# Human SGBS adipocytes exposed to 10 µM tetrabromobisphenol A for 8 days versus DMSO vehicle [1-213 of 2561]

Human SGBS adipocytes, differentiated in culture, were treated for 8 days with tetrabromobisphenol A (TBBPA) or with DMSO vehicle. TBBPA is a widely used brominated flame retardant and bisphenol A derivative, and it is under study as a possible disruptor of adipocyte metabolism.

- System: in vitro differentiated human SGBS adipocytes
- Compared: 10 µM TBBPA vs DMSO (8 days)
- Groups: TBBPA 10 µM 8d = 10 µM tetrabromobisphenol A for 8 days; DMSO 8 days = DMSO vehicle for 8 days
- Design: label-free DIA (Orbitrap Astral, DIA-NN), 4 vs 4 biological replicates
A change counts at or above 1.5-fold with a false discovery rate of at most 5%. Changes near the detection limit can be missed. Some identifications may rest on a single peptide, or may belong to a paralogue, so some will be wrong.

Of 8143 proteins compared, 1164 were higher and 1397 lower in “TBBPA 10 µM 8d” than in “DMSO 8 days”.

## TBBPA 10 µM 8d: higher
- IFRD1 (Interferon-related developmental regulator 1) [O00458] [24x, q=3e-09]
- HERPUD2 (Homocysteine-responsive endoplasmic reticulum-resident ubiquitin-like domain member 2 protein) [Q9BSE4] [22x, q=0.0006]
- RAB38 (Ras-related protein Rab-38) [P57729] [21x, q=1e-08]
- GDF15 (Growth/differentiation factor 15) [Q99988] [16x, q=2e-08]
- LAPTM4A (Lysosomal-associated transmembrane protein 4A) [Q15012] [16x, q=2e-07]
- ABHD2 (Monoacylglycerol lipase ABHD2) [P08910] [13x, q=6e-09]
- QPCT (Glutaminyl-peptide cyclotransferase) [Q16769] [13x, q=1e-05]
- OSGIN1 (Oxidative stress-induced growth inhibitor 1) [Q9UJX0] [13x, q=7e-07]
- SEC11C (Signal peptidase complex catalytic subunit SEC11C) [Q9BY50] [11x, q=3e-09]
- HERPUD1 (Homocysteine-responsive endoplasmic reticulum-resident ubiquitin-like domain member 1 protein) [Q15011] [11x, q=3e-09]
- DNAJB9 (DnaJ homolog subfamily B member 9) [Q9UBS3] [10x, q=2e-07]
- EFEMP1 (EGF-containing fibulin-like extracellular matrix protein 1) [Q12805] [9.9x, q=4e-08]
- CYP4F11 (Cytochrome P450 4F11) [Q9HBI6] [9.4x, q=8e-08]
- CLGN (Calmegin) [O14967] [8.6x, q=5e-08]
- RAB33A (Ras-related protein Rab-33A) [Q14088] [7.6x, q=1e-05]
- RND3 (Rho-related GTP-binding protein RhoE) [P61587] [7.6x, q=7e-09]
- C15orf61 (Uncharacterized protein C15orf61) [A6NNL5] [7.6x, q=3e-06]
- TNFRSF10B (Tumor necrosis factor receptor superfamily member 10B) [O14763] [7.5x, q=3e-08]
- KLHDC7B (Kelch domain-containing protein 7B) [Q96G42] [7.3x, q=3e-07]
- TIMP1 (Metalloproteinase inhibitor 1) [P01033] [6.8x, q=1e-06]
- H3-3A (Histone H3.3) [P84243] [6.8x, q=9e-06]
- MTHFD2 (Bifunctional methylenetetrahydrofolate dehydrogenase/cyclohydrolase, mitochondrial) [P13995] [6.6x, q=7e-09]
- SRXN1 (Sulfiredoxin-1) [Q9BYN0] [6.5x, q=5e-08]
- MAFF (Transcription factor MafF) [Q9ULX9] [6.2x, q=9e-05]
- H3-7 (Histone H3-7) [Q5TEC6] [6.1x, q=2e-05]
- FGF2 (Fibroblast growth factor 2) [P09038] [6x, q=2e-07]
- TULP3 (Tubby-related protein 3) [O75386] [5.7x, q=5e-07]
- NUCB2 (Nucleobindin-2) [P80303] [5.7x, q=5e-06]
- H4C1 (Histone H4) [P62805] [5.7x, q=2e-05]
- MACROH2A2 (Core histone macro-H2A.2) [Q9P0M6] [5.6x, q=9e-07]
- ANGPTL4 (Angiopoietin-related protein 4) [Q9BY76] [5.6x, q=2e-05]
- NIBAN1 (Protein Niban 1) [Q9BZQ8] [5.5x, q=4e-09]
- RIT1 (GTP-binding protein Rit1) [Q92963] [5.5x, q=4e-06]
- PRELID3B (PRELI domain containing protein 3B) [Q9Y3B1] [5.4x, q=3e-06]
- ABHD4 ((Lyso)-N-acylphosphatidylethanolamine lipase) [Q8TB40] [5.3x, q=1e-08]
- GEM (GTP-binding protein GEM) [P55040] [5.3x, q=9e-06]
- SLC7A11 (Cystine/glutamate transporter) [Q9UPY5] [5.3x, q=1e-06]
- CYP1B1 (Cytochrome P450 1B1) [Q16678] [5.3x, q=2e-07]
- MACROH2A1 (Core histone macro-H2A.1) [O75367] [5.3x, q=6e-05]
- CTSS (Cathepsin S) [P25774] [5.2x, q=0.009]
- DCLK2 (Serine/threonine-protein kinase DCLK2) [Q8N568] [5.2x, q=1e-07]
- ZNF384 (Zinc finger protein 384) [Q8TF68] [5.1x, q=0.01]
- SLC66A1 (Lysosomal amino acid transporter 1 homolog) [Q6ZP29] [5x, q=1e-06]
- FICD (Protein adenylyltransferase FICD) [Q9BVA6] [4.9x, q=4e-07]
- STC2 (Stanniocalcin-2) [O76061] [4.9x, q=5e-07]
- SQSTM1 (Sequestosome-1) [Q13501] [4.9x, q=3e-08]
- CNNM4 (Metal transporter CNNM4) [Q6P4Q7] [4.9x, q=5e-06]
- TMEM35B (Transmembrane protein 35B) [Q8NCS4] [4.8x, q=1e-06]
- MAL2 (Protein MAL2) [Q969L2] [4.8x, q=0.001]
- CCPG1 (Cell cycle progression protein 1) [Q9ULG6] [4.8x, q=1e-08]
- MFAP2 (Microfibrillar-associated protein 2) [P55001] [4.7x, q=1e-05]
- PTX3 (Pentraxin-related protein PTX3) [P26022] [4.7x, q=2e-08]
- UGCG (Ceramide glucosyltransferase) [Q16739] [4.6x, q=4e-06]
- RENBP (N-acylglucosamine 2-epimerase) [P51606] [4.6x, q=1e-05]
- GTPBP2 (GTP-binding protein 2) [Q9BX10] [4.6x, q=2e-08]
- HSPA13 (Heat shock 70 kDa protein 13) [P48723] [4.5x, q=1e-08]
- FBN2 (Fibrillin-2) [P35556] [4.4x, q=7e-07]
- CRIM1 (Cysteine-rich motor neuron 1 protein) [Q9NZV1] [4.3x, q=7e-08]
- SYNE1 (Nesprin-1) [Q8NF91] [4.3x, q=4e-09]
- TMEM47 (Transmembrane protein 47) [Q9BQJ4] [4.3x, q=8e-06]
- H2BC11/H2BC21 (Histone H2B type 1-J) [P06899] [4.3x, q=0.0001]
- EVI2B (Protein EVI2B) [P34910] [4.3x, q=0.007]
- FLRT2 (Leucine-rich repeat transmembrane protein FLRT2) [O43155] [4.2x, q=5e-06]

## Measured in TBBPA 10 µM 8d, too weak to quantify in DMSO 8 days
- PAPPA2 (Pappalysin-2) [Q9BXP8] [4/4 replicates]
- EPPK1 (Epiplakin) [P58107] [4/4 replicates]
- PAMR1 (Inactive serine protease PAMR1) [Q6UXH9] [4/4 replicates]
- IL1RL1 (Interleukin-1 receptor-like 1) [Q01638] [4/4 replicates]
- SLC24A2 (Sodium/potassium/calcium exchanger 2) [Q9UI40] [4/4 replicates]
- NEK3 (Serine/threonine-protein kinase Nek3) [P51956] [4/4 replicates]
- CLDN1 (Claudin-1) [O95832] [4/4 replicates]
- APOL1 (Apolipoprotein L1) [O14791] [4/4 replicates]
- SH3BGR (SH3 domain-binding glutamic acid-rich protein) [P55822] [4/4 replicates]
- ARG2 (Arginase-2, mitochondrial) [P78540] [4/4 replicates]
- PAG1 (Phosphoprotein associated with glycosphingolipid-enriched microdomains 1) [Q9NWQ8] [4/4 replicates]
- FIBIN (Fin bud initiation factor homolog) [Q8TAL6] [4/4 replicates]
- TRIB3 (Tribbles homolog 3) [Q96RU7] [4/4 replicates]
- ISG20L2 (Interferon-stimulated 20 kDa exonuclease-like 2) [Q9H9L3] [4/4 replicates]
- NCS1 (Neuronal calcium sensor 1) [P62166] [4/4 replicates]
- PPP1R15A (Protein phosphatase 1 regulatory subunit 15A) [O75807] [4/4 replicates]
- SH2D5 (SH2 domain-containing protein 5) [Q6ZV89] [4/4 replicates]
- TSPYL2 (Testis-specific Y-encoded-like protein 2) [Q9H2G4] [4/4 replicates]
- ZC3H12C (Probable ribonuclease ZC3H12C) [Q9C0D7] [4/4 replicates]
- DGKE (Diacylglycerol kinase epsilon) [P52429] [4/4 replicates]
- DDIT3 (DNA damage-inducible transcript 3 protein) [P35638] [4/4 replicates]
- ADM (Pro-adrenomedullin) [P35318] [4/4 replicates]

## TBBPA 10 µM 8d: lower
- FADS1 (Acyl-CoA (8-3)-desaturase) [O60427] [37x, q=7e-10]
- GLUL (Glutamine synthetase) [P15104] [33x, q=4e-10]
- AACS (Acetoacetyl-CoA synthetase) [Q86V21] [26x, q=4e-10]
- TMEM164 (Transmembrane protein 164) [Q5U3C3] [22x, q=1e-07]
- LPCAT3 (Lysophospholipid acyltransferase 5) [Q6P1A2] [19x, q=9e-10]
- CYP4F22 (Ultra-long-chain fatty acid omega-hydroxylase) [Q6NT55] [15x, q=7e-08]
- OLFM2 (Noelin-2) [O95897] [13x, q=7e-07]
- SREBF1 (Sterol regulatory element-binding protein 1) [P36956] [12x, q=4e-09]
- FADS2 (Acyl-CoA 6-desaturase) [O95864] [12x, q=3e-09]
- PANK3 (Pantothenate kinase 3) [Q9H999] [12x, q=9e-07]
- CYRIA (CYFIP-related Rac1 interactor A) [Q9H0Q0] [11x, q=1e-08]
- ELOVL6 (Very long chain fatty acid elongase 6) [Q9H5J4] [9.7x, q=2e-07]
- FABP7 (Fatty acid-binding protein, brain) [O15540] [9.5x, q=3e-09]
- ADIPOR2 (Adiponectin receptor protein 2) [Q86V24] [9.5x, q=1e-06]
- ENDOG (Endonuclease G, mitochondrial) [Q14249] [9.2x, q=2e-06]
- GPAM (Glycerol-3-phosphate acyltransferase 1, mitochondrial) [Q9HCL2] [9.1x, q=2e-09]
- CIDEC (Lipid transferase CIDEC) [Q96AQ7] [9x, q=2e-07]
- G0S2 (G0/G1 switch protein 2) [P27469] [8.8x, q=2e-08]
- COL1A1 (Collagen alpha-1(I) chain) [P02452] [8.8x, q=2e-08]
- MBOAT7 (Membrane-bound acylglycerophosphatidylinositol O-acyltransferase MBOAT7) [Q96N66] [8.5x, q=1e-08]
- CHI3L2 (Chitinase-3-like protein 2) [Q15782] [7.9x, q=1e-06]
- GSTA4 (Glutathione S-transferase A4) [O15217] [7.7x, q=5e-07]
- C3 (Complement C3) [P01024] [7.6x, q=3e-09]
- PRUNE2 (Protein prune homolog 2) [Q8WUY3] [7.6x, q=7e-09]
- MID1IP1 (Mid1-interacting protein 1) [Q9NPA3] [7.5x, q=4e-06]
- SCD (Stearoyl-CoA desaturase) [O00767] [7.4x, q=2e-07]
- GLYAT (Glycine N-acyltransferase) [Q6IB77] [7.4x, q=5e-08]
- KLB (Beta-klotho) [Q86Z14] [7.4x, q=2e-08]
- KIAA0408 (Uncharacterized protein KIAA0408) [Q6ZU52] [7.3x, q=2e-08]
- THRSP (Thyroid hormone-inducible hepatic protein) [Q92748] [7.3x, q=1e-07]
- PEG10 (Retrotransposon-derived protein PEG10) [Q86TG7] [7.2x, q=4e-07]
- PANK1 (Pantothenate kinase 1) [Q8TE04] [7x, q=2e-07]
- CHPT1 (Cholinephosphotransferase 1) [Q8WUD6] [6.9x, q=3e-06]
- ACLY (ATP-citrate synthase) [P53396] [6.7x, q=8e-10]
- MXRA8 (Matrix remodeling-associated protein 8) [Q9BRK3] [6.7x, q=5e-09]
- PEX11G (Peroxisomal membrane protein 11C) [Q96HA9] [6.6x, q=6e-06]
- ABCC6 (ATP-binding cassette sub-family C member 6) [O95255] [6.6x, q=3e-08]
- KLHDC7A (Kelch domain-containing protein 7A) [Q5VTJ3] [6.2x, q=4e-06]
- SUMF2 (Inactive C-alpha-formylglycine-generating enzyme 2) [Q8NBJ7] [6x, q=7e-09]
- LPIN1 (Phosphatidate phosphatase LPIN1) [Q14693] [5.9x, q=4e-09]
- PDSS2 (All trans-polyprenyl-diphosphate synthase PDSS2) [Q86YH6] [5.8x, q=2e-07]
- GRK3 (G protein-coupled receptor kinase 3) [P35626] [5.8x, q=1e-08]
- LAMB3 (Laminin subunit beta-3) [Q13751] [5.6x, q=4e-07]
- MRPL34 (Large ribosomal subunit protein bL34m) [Q9BQ48] [5.6x, q=1e-05]
- ANGPTL8 (Angiopoietin-like protein 8) [Q6UXH0] [5.6x, q=3e-06]
- RRN3 (RNA polymerase I-specific transcription initiation factor RRN3) [Q9NYV6] [5.5x, q=0.0002]
- COL3A1 (Collagen alpha-1(III) chain) [P02461] [5.5x, q=7e-09]
- IDI1 (Isopentenyl-diphosphate Delta-isomerase 1) [Q13907] [5.5x, q=2e-08]
- DGAT2 (Diacylglycerol O-acyltransferase 2) [Q96PD7] [5.4x, q=7e-08]
- CMC1 (COX assembly mitochondrial protein homolog) [Q7Z7K0] [5.3x, q=7e-07]
- NRCAM (Neuronal cell adhesion molecule) [Q92823] [5.3x, q=3e-08]
- CHI3L1 (Chitinase-3-like protein 1) [P36222] [5.2x, q=6e-07]
- TMEM53 (Transmembrane protein 53) [Q6P2H8] [5x, q=1e-07]
- PXMP4 (Peroxisomal membrane protein 4) [Q9Y6I8] [5x, q=6e-06]
- NDUFAF1 (Complex I intermediate-associated protein 30, mitochondrial) [Q9Y375] [5x, q=5e-07]
- MTG2 (Mitochondrial ribosome-associated GTPase 2) [Q9H4K7] [5x, q=8e-06]
- ABCD2 (ATP-binding cassette sub-family D member 2) [Q9UBJ2] [4.8x, q=2e-08]
- PRRT4 (Proline-rich transmembrane protein 4) [C9JH25] [4.8x, q=7e-07]
- HK2 (Hexokinase-2) [P52789] [4.8x, q=3e-09]
- POMK (Protein O-mannose kinase) [Q9H5K3] [4.8x, q=0.0003]
- PLD3 (5'-3' exonuclease PLD3) [Q8IV08] [4.7x, q=7e-09]
- MYORG (Myogenesis-regulating glycosidase) [Q6NSJ0] [4.7x, q=7e-06]
- HIP1R (Huntingtin-interacting protein 1-related protein) [O75146] [4.7x, q=4e-09]
- FADS3 (Fatty acid desaturase 3) [Q9Y5Q0] [4.6x, q=5e-09]

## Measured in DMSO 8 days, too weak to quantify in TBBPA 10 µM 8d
- KLHL31 (Kelch-like protein 31) [Q9H511] [4/4 replicates]
- HOMEZ (Homeobox and leucine zipper protein Homez) [Q8IX15] [4/4 replicates]
- PLPP7 (Inactive phospholipid phosphatase 7) [Q8NBV4] [4/4 replicates]
- KCNB1 (Potassium voltage-gated channel subfamily B member 1) [Q14721] [4/4 replicates]
- ACVR1C (Activin receptor type-1C) [Q8NER5] [4/4 replicates]
- GRB14 (Growth factor receptor-bound protein 14) [Q14449] [4/4 replicates]
- TMEM161A (Transmembrane protein 161A) [Q9NX61] [4/4 replicates]
- MCM2 (DNA replication licensing factor MCM2) [P49736] [4/4 replicates]
- PDZD2 (PDZ domain-containing protein 2) [O15018] [4/4 replicates]
- KIAA1671 (Uncharacterized protein KIAA1671) [Q9BY89] [4/4 replicates]
- MCM7 (DNA replication licensing factor MCM7) [P33993] [4/4 replicates]
- FASTKD3 (FAST kinase domain-containing protein 3, mitochondrial) [Q14CZ7] [4/4 replicates]
- MCM5 (DNA replication licensing factor MCM5) [P33992] [4/4 replicates]
- SLC35F5 (Solute carrier family 35 member F5) [Q8WV83] [4/4 replicates]
- LGALS9 (Galectin-9) [O00182] [4/4 replicates]
- SLCO4C1 (Solute carrier organic anion transporter family member 4C1) [Q6ZQN7] [4/4 replicates]
- GAS2L2 (GAS2-like protein 2) [Q8NHY3] [4/4 replicates]
- MCM6 (DNA replication licensing factor MCM6) [Q14566] [4/4 replicates]
- NMUR1 (Neuromedin-U receptor 1) [Q9HB89] [4/4 replicates]
- ZNF846 (Zinc finger protein 846) [Q147U1] [4/4 replicates]
- ADGRL1 (Adhesion G protein-coupled receptor L1) [O94910] [4/4 replicates]
- PNPLA3 (1-acylglycerol-3-phosphate O-acyltransferase PNPLA3) [Q9NST1] [4/4 replicates]
- FAT2 (Protocadherin Fat 2) [Q9NYQ8] [4/4 replicates]
- ECM2 (Extracellular matrix protein 2) [O94769] [4/4 replicates]
- LDB1 (LIM domain-binding protein 1) [Q86U70] [4/4 replicates]
- FAT4 (Protocadherin Fat 4) [Q6V0I7] [4/4 replicates]
- TAF10 (Transcription initiation factor TFIID subunit 10) [Q12962] [4/4 replicates]
- MR1 (Major histocompatibility complex class I-related protein 1) [Q95460] [4/4 replicates]
- CYP17A1 (Steroid 17-alpha-hydroxylase/17,20 lyase) [P05093] [4/4 replicates]
- LRP5 (Low-density lipoprotein receptor-related protein 5) [O75197] [4/4 replicates]
- ABCA7 (Phospholipid-transporting ATPase ABCA7) [Q8IZY2] [4/4 replicates]
- AHDC1 (Transcription factor Gibbin) [Q5TGY3] [4/4 replicates]
- STARD4 (StAR-related lipid transfer protein 4) [Q96DR4] [4/4 replicates]
- CXXC5 (CXXC-type zinc finger protein 5) [Q7LFL8] [4/4 replicates]
- ALS2CL (ALS2 C-terminal-like protein) [Q60I27] [4/4 replicates]
- ASIC1 (Acid-sensing ion channel 1) [P78348] [4/4 replicates]
- PCDHGA11 (Protocadherin gamma-A11) [Q9Y5H2] [4/4 replicates]
- PCDHB13 (Protocadherin beta-13) [Q9Y5F0] [4/4 replicates]
- PCDHGA4 (Protocadherin gamma-A4) [Q9Y5G9] [4/4 replicates]
- STAP2 (Signal-transducing adaptor protein 2) [Q9UGK3] [4/4 replicates]
- SPTBN2 (Spectrin beta chain, non-erythrocytic 2) [O15020] [4/4 replicates]
- DNAJB5 (DnaJ homolog subfamily B member 5) [O75953] [4/4 replicates]
- ELMOD3 (ELMO domain-containing protein 3) [Q96FG2] [4/4 replicates]
- ENC1 (Ectoderm-neural cortex protein 1) [O14682] [4/4 replicates]
- SIRT4 (NAD-dependent protein lipoamidase sirtuin-4, mitochondrial) [Q9Y6E7] [4/4 replicates]
- BST2 (Bone marrow stromal antigen 2) [Q10589] [4/4 replicates]
- MMP8 (Neutrophil collagenase) [P22894] [4/4 replicates]
- SEMA4C (Semaphorin-4C) [Q9C0C4] [4/4 replicates]
- FAM53B (Protein FAM53B) [Q14153] [4/4 replicates]
- HOXC6 (Homeobox protein Hox-C6) [P09630] [4/4 replicates]
- PCDH10 (Protocadherin-10) [Q9P2E7] [4/4 replicates]
- PCBP4 (Poly(rC)-binding protein 4) [P57723] [4/4 replicates]
- TAF5L (TAF5-like RNA polymerase II p300/CBP-associated factor-associated factor 65 kDa subunit 5L) [O75529] [4/4 replicates]
- BHLHE40 (Class E basic helix-loop-helix protein 40) [O14503] [4/4 replicates]
- AR (Androgen receptor) [P10275] [4/4 replicates]
- FCRLA (Fc receptor-like A) [Q7L513] [4/4 replicates]
- ZNF414 (Zinc finger protein 414) [Q96IQ9] [4/4 replicates]
- KCNK3 (Potassium channel subfamily K member 3) [O14649] [4/4 replicates]
- FYB1 (FYN-binding protein 1) [O15117] [4/4 replicates]
- LRRC8E (Volume-regulated anion channel subunit LRRC8E) [Q6NSJ5] [4/4 replicates]
- MAGED4 (Melanoma-associated antigen D4) [Q96JG8] [4/4 replicates]
- RUNX1 (Runt-related transcription factor 1) [Q01196] [4/4 replicates]
- DNAJC28 (DnaJ homolog subfamily C member 28) [Q9NX36] [4/4 replicates]
- NBEAL2 (Neurobeachin-like protein 2) [Q6ZNJ1] [4/4 replicates]

The response is dominated by endoplasmic-reticulum stress and integrated-stress markers (HERPUD1, HERPUD2, DNAJB9, SEC11C, GDF15, MTHFD2) and by oxidative-stress genes such as SRXN1 and OSGIN1. At the same time, lipogenic and lipid-storage proteins drop sharply, including FADS1, FADS2, SCD, ELOVL6, SREBF1, GPAM, CIDEC and G0S2. Replication-licensing proteins MCM2, MCM5 and MCM7 are not detected in treated cells, and histones are broadly higher. This suggests substantial cell stress at this dose, which a reader should weigh when interpreting individual changes.